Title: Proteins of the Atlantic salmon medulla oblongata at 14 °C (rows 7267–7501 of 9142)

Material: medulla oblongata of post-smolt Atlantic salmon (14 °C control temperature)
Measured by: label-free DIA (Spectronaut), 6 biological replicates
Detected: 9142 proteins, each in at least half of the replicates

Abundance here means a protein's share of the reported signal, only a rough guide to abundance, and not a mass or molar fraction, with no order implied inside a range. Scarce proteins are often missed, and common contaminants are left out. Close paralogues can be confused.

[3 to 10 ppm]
gene,description
3HAO,"3-hydroxyanthranilate 3,4-dioxygenase"
ACOT8,Acyl-coenzyme A thioesterase 8
add3,Gamma-adducin
AIF1,Allograft inflammatory factor 1
aktip,AKT-interacting protein
ankfy1,Rabankyrin-5 isoform X1
ASC,Apoptosis-associated speck-like protein containing a CARD
BLVRB,Flavin reductase
c8b,Complement component C8 beta chain
cdc40,Pre-mRNA-processing factor 17
CO6,Complement component C6
creb1,Cyclic AMP-responsive element-binding protein 1 isoform X1
dcaf11,DDB1- and CUL4-associated factor 11
dhx36,RNA helicase
dhys,Deoxyhypusine synthase isoform X1
DKC1,Dyskerin
dlgap3,Disks large-associated protein 3
dnajc9,DnaJ homolog subfamily C member 9
dolk,dolichol kinase
dph7,Diphthine methyltransferase
eftud1,Elongation factor Tu GTP-binding domain-containing protein 1
eif4e3,Eukaryotic translation initiation factor 4E type 3
elmo1,Engulfment and cell motility protein 1 isoform X1
fam234a,Protein ITFG3 isoform X1
GALT2,Polypeptide N-acetylgalactosaminyltransferase
GILT,Gamma-interferon-inducible lysosomal thiol reductase
HCE1,Metalloendopeptidase
heatr1,HEAT repeat-containing protein 1
herc4,Probable E3 ubiquitin-protein ligase HERC4 isoform X1
kank1,KN motif and ankyrin repeat domain-containing protein 1 isoform X2
ksr2,non-specific serine/threonine protein kinase
lman2l,VIP36-like protein isoform X1
LOC100196094,dipeptidyl-peptidase I
LOC100286503,Tensin-1 isoform X1
LOC100316613,Interferon promoter stimulating protein 1 isoform X1
LOC100380711,Heat shock 70 kDa protein 14
LOC100380870,Superkiller viralicidic activity 2-like 2
LOC106560516,Exocyst complex component
LOC106561669,Vesicle transport protein GOT1B-like
LOC106561707,5'-nucleotidase domain-containing protein 3-like
LOC106561796,Protein quaking-A isoform X1
LOC106561939,CUGBP Elav-like family member 1 isoform X1
LOC106562277,RNA-binding Raly-like protein
LOC106562345,Leucine-rich repeat-containing protein 49-like isoform X1
LOC106562416,72 kDa type IV collagenase-like
LOC106563186,RNA-binding protein EWS-like isoform X1
LOC106563583,MAP7 domain-containing protein 2-like isoform X1
LOC106563797,Serine/threonine-protein kinase TAO1-like isoform X1
LOC106564107,Vascular cell adhesion protein 1-like
LOC106564118,THUMP domain-containing protein 1-like
LOC106564442,Protein phosphatase 1 regulatory subunit 29-like
LOC106565016,RNA-binding protein 39-like isoform X1
LOC106565113,Retinoblastoma-binding protein 5 isoform X1
LOC106565385,Protein unc-119 homolog B-like
LOC106565431,Advillin-like
LOC106565634,Nuclear ubiquitous casein and cyclin-dependent kinase substrate 1-like isoform X1
LOC106565872,"Membrane-associated guanylate kinase, WW and PDZ domain-containing protein 3-like isoform X1"
LOC106566065,Ubiquitin-like modifier-activating enzyme 1
LOC106566534,Complement C1q tumor necrosis factor-related protein 3-like
LOC106566674,Metabotropic glutamate receptor 7-like
LOC106567126,Cip1-interacting zinc finger protein-like isoform X1
LOC106567143,von Willebrand factor A domain-containing protein 5B1-like
LOC106567167,Transcription factor CP2-like isoform X1
LOC106567266,Probable carboxypeptidase PM20D1.2
LOC106567286,Protein anoxia up-regulated-like
LOC106567380,GPI transamidase component PIG-T-like isoform X1
LOC106567507,Gamma-aminobutyric acid receptor subunit beta-2 isoform X1
LOC106567583,Cullin-5-like isoform X1
LOC106567917,Non-histone chromosomal protein HMG-14-like
LOC106568091,ubiquitinyl hydrolase 1
LOC106568316,Mitotic-spindle organizing protein 2-like isoform X1
LOC106568661,"Tetratricopeptide repeat protein 19, mitochondrial-like"
LOC106568749,F-box-like/WD repeat-containing protein TBL1XR1
LOC106568769,Kinesin-like protein KIF1A isoform X1
LOC106569128,DNA replication licensing factor MCM4
LOC106569366,Complement C2
LOC106569657,"Acyl-coenzyme A synthetase ACSM3, mitochondrial-like isoform X1"
LOC106569824,Receptor-type tyrosine-protein phosphatase F
LOC106569987,DNA helicase
LOC106569997,"Solute carrier family 2, facilitated glucose transporter member 1-like isoform X1"
LOC106570064,Chloride intracellular channel protein
LOC106570123,Chromosomal protein D1-like
LOC106570188,LIX1-like protein
LOC106570418,Protein tyrosine phosphatase type IVA 3
LOC106570428,Protein HGH1 homolog
LOC106570595,Protein SET-like
LOC106570817,Amyloid beta A4 precursor protein-binding family A member 1-like
LOC106570981,Probable global transcription activator SNF2L2
LOC106571190,Tau-tubulin kinase 2-like isoform X1
LOC106571192,Nuclear receptor-binding protein-like
LOC106571269,Collagen alpha-1(XII) chain-like isoform X1
LOC106571302,Nucleoporin Nup43-like
LOC106571336,mitogen-activated protein kinase kinase kinase
LOC106571359,Band 4.1-like protein 2 isoform X1
LOC106571761,Golgi resident protein GCP60-like isoform X1
LOC106572479,Tyrosine-protein phosphatase non-receptor type
LOC106572860,Guanine nucleotide-binding protein G(I) subunit alpha-1-like isoform X1
LOC106572892,Emerin-like
LOC106573043,L-lactate dehydrogenase
LOC106573117,Testin
LOC106573240,RBR-type E3 ubiquitin transferase
LOC106573354,Tripartite motif-containing protein 44-like isoform X1
LOC106573398,Complement C4-B
LOC106573466,Protein 4.1-like
LOC106573725,UPF0183 protein C16orf70 homolog isoform X1
LOC106574022,"Alpha-N-acetylgalactosaminide alpha-2,6-sialyltransferase 5-like"
LOC106574246,Alsin-like isoform X1
LOC106574819,Kalirin-like
LOC106574913,Protocadherin-17-like
LOC106575446,Cohesin subunit SA
LOC106576166,Importin-8-like isoform X1
LOC106576559,Protein piccolo-like
LOC106576711,Uncharacterized protein LOC106576711 isoform X1
LOC106577002,cGMP-dependent protein kinase
LOC106577144,Ankyrin-3-like isoform X1
LOC106577225,Neurofilament heavy polypeptide-like
LOC106577619,Protein transport protein Sec24D-like
LOC106577852,Vang-like protein
LOC106577864,Chloride channel protein
LOC106578059,Semaphorin-4F-like
LOC106578494,Holocytochrome c-type synthase
LOC106578672,Uncharacterized protein isoform X1
LOC106578800,Calpain-2 catalytic subunit-like
LOC106579144,Signal transducer and activator of transcription
LOC106579308,Calcium-binding and coiled-coil domain-containing protein 2-like
LOC106579406,Serine/threonine-protein kinase TAO2-like isoform X1
LOC106579747,Deleted in autism protein 1 homolog
LOC106579964,P2X purinoceptor
LOC106580104,HECT-type E3 ubiquitin transferase
LOC106580156,Drebrin-like protein B
LOC106580405,Pyridoxal phosphate phosphatase-like
LOC106580625,ATP-binding cassette sub-family A member 2-like isoform X1
LOC106580693,Regulator of G-protein signaling 7-binding protein A-like
LOC106580790,Inositol polyphosphate 5-phosphatase K-like isoform X1
LOC106580809,Neuromodulin
LOC106580826,Complement C2
LOC106580829,Zinc finger FYVE domain-containing protein 1-like
LOC106581166,Serine/threonine-protein kinase TAO1
LOC106581236,"KH domain-containing, RNA-binding, signal transduction-associated protein 1-like isoform X1"
LOC106582171,A-kinase anchor protein 11-like isoform X2
LOC106582334,Diacylglycerol kinase
LOC106582637,non-specific serine/threonine protein kinase
LOC106582878,Host cell factor 1-like isoform X1
LOC106583106,Claudin
LOC106583111,Cyclin-dependent kinase 18-like
LOC106583527,Uncharacterized protein LOC106583527
LOC106583586,Plexin-A1-like isoform X1
LOC106583647,Ral GTPase-activating protein subunit beta-like isoform X1
LOC106584009,Myomegalin-like isoform X1
LOC106584135,Nucleoprotein TPR
LOC106584137,Plasminogen activator inhibitor 1 RNA-binding protein-like isoform X1
LOC106584443,CUGBP Elav-like family member 5 isoform X1
LOC106584502,Protein phosphatase 1H-like
LOC106585281,Zinc finger CCHC domain-containing protein 8
LOC106585679,Probable helicase with zinc finger domain isoform X1
LOC106585853,Ataxin-2-like isoform X1
LOC106586391,Integrin beta
LOC106586426,CLIP-associating protein 1-like isoform X1
LOC106586486,60S ribosomal protein L31
LOC106588491,Prolyl endopeptidase
LOC106588754,Cartilage-associated protein-like
LOC106588930,"Glutamate receptor ionotropic, NMDA 2B-like"
LOC106589159,CUB and sushi domain-containing protein 2-like
LOC106590173,UBX domain-containing protein 1-B isoform X1
LOC106590358,"Dynein heavy chain 5, axonemal-like"
LOC106590432,5'-AMP-activated protein kinase subunit gamma-2-like isoform X1
LOC106591823,"Acetyl-coenzyme A synthetase, cytoplasmic-like"
LOC106592210,WW domain-binding protein 4-like
LOC106592749,Ensconsin-like
LOC106593005,SHC-transforming protein 1-like
LOC106593151,Uncharacterized protein LOC106593151
LOC106594142,Regulator of G-protein signaling 12-like
LOC106594447,UDP-glucose 6-dehydrogenase-like
LOC106594776,Vacuolar protein sorting-associated protein 8 homolog
LOC106595184,Trichohyalin-like
LOC106595689,Protein BUD31 homolog
LOC106596771,protein-tyrosine-phosphatase
LOC106599097,Latrophilin-3-like
LOC106600263,Uncharacterized protein LOC106600263
LOC106600486,Leucine-rich repeat and immunoglobulin-like domain-containing nogo receptor-interacting protein 2
LOC106601025,Signal transducer and activator of transcription
LOC106601059,Dedicator of cytokinesis protein 7-like isoform X1
LOC106601124,Protein tweety homolog
LOC106601165,Myosin-10-like
LOC106602556,Protocadherin Fat 1-like isoform X1
LOC106602915,non-specific serine/threonine protein kinase
LOC106603076,APC membrane recruitment protein 2-like
LOC106603301,TBC1 domain family member 8B-like isoform X1
LOC106603378,Cohesin subunit SA
LOC106603721,Adapter molecule crk-like
LOC106603919,Ankyrin repeat and KH domain-containing protein 1-like isoform X1
LOC106604462,Ecto-NOX disulfide-thiol exchanger 2-like isoform X1
LOC106606197,Actin-related protein 2/3 complex subunit
LOC106606301,Protein HID1-like
LOC106606768,Voltage-dependent P/Q-type calcium channel subunit alpha-1A-like
LOC106606875,CD2 antigen cytoplasmic tail-binding protein 2-like
LOC106607177,Neuroendocrine convertase 2-like isoform X1
LOC106607584,Serine/threonine protein phosphatase 2A regulatory subunit
LOC106609199,Neural Wiskott-Aldrich syndrome protein-like isoform X1
LOC106609641,Protein piccolo-like
LOC106609801,YEATS domain-containing protein 4
LOC106610511,Neurabin-2-like
LOC106611125,Apolipoprotein B-100-like
LOC106611227,Proteasome activator complex subunit 4A-like
LOC106611664,Polyribonucleotide 5'-hydroxyl-kinase Clp1
LOC106611934,Lysine-specific demethylase
LOC106612015,Long-chain-fatty-acid--CoA ligase
LOC106612362,Metalloproteinase inhibitor 2-like
LOC106613578,ELAV-like protein
LOC106613682,Epidermal growth factor receptor substrate 15-like 1 isoform X1
LOC106613784,peptidylprolyl isomerase
LOC106613950,Importin-13
MBD3,Methyl-CpG-binding domain protein 3
MOL2A,MOB kinase activator 3A-like
PACRG,Parkin coregulated gene protein
pgap1,GPI inositol-deacylase
PM14,Pre-mRNA branch site protein p14
ppwd1,Peptidylprolyl isomerase domain and WD repeat-containing protein 1
PRVB2,Parvalbumin beta 2
pym1b,Partner of Y14 and mago B
RABE2,Rab GTPase-binding effector protein 2
rapgef2,Rap guanine nucleotide exchange factor 2 isoform X1
sec14l2,SEC14-like protein 2 isoform X1
sh2b2,SH2B adapter protein 2
slmap,Sarcolemmal membrane-associated protein isoform X1
smg9,Nonsense-mediated mRNA decay factor SMG9
SMU1,WD40 repeat-containing protein SMU1
THYN1,Thymocyte nuclear protein 1
trmt5,tRNA (guanine(37)-N1)-methyltransferase
ttc37,Tetratricopeptide repeat protein 37
UBQL4,Ubiquilin-4
usp24,Ubiquitin carboxyl-terminal hydrolase 24 isoform X1
vps13d,Vacuolar protein sorting-associated protein 13D isoform X1
YBX2A,Y-box-binding protein 2-A
ylpm1,YLP motif-containing protein 1